LAA1-like C-terminal TPR repeats domain-containing protein (CTHT_0027080) in Chaetomium thermophilum

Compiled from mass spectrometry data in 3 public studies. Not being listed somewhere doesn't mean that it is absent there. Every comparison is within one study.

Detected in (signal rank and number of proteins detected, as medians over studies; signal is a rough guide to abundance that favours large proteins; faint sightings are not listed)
mycelium | no. 1300 of 3700 (1 study)
cultured cells | no. 1500 of 5000 (1 study)

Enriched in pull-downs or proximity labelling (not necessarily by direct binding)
SND3-TwinStrep/CCDC47-FLAG pull-down vs wild-type control pull-down, both in the ribosome-pellet fraction, in ribosome-pellet fraction of anti-FLAG pull-downs from Chaetomium thermophilum membranes: quantified only in SND3/CCDC47 pellet (n=4)